# Sus scrofa FHIT (Bis(5'-adenosyl)-triphosphatase)

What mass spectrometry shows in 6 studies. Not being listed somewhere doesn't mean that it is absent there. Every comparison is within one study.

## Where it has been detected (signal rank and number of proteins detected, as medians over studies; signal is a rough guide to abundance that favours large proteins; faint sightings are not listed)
heart left ventricle; no. 2100 of 3500 (1 study)
pancreas; no. 3300 of 6900 (1 study)
endometrium; no. 2900 of 5100 (1 study)
longissimus dorsi muscle; no. 3000 of 5100 (1 study)
cerebral cortex; no. 2900 of 4600 (1 study)
liver; no. 3900 of 5600 (1 study)